## WIT2 – WPP domain-interacting tail-anchored protein 2 in Arabidopsis thaliana [A8MQR0]

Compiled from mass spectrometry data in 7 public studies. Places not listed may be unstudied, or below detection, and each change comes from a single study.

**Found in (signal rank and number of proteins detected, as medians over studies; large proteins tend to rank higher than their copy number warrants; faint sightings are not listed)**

- whole plant; #3000 of 10000 (1 study)
- shoot; #2500 of 5200 (2 studies, 1800 to 3100)
- root; #4000 of 7100 (4 studies, 860 to 5400)

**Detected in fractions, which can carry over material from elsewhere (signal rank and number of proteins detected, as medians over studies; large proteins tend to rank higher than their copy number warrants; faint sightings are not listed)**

- leaf nuclei, nuclear extract; #110 of 1600 (1 study)

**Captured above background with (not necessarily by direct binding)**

- streptavidin pull-downs from roots of Arabidopsis thaliana seedlings fed biotin | CASP1-TurboID vs plasma membrane TurboID (SYP122) | 13× (n=3)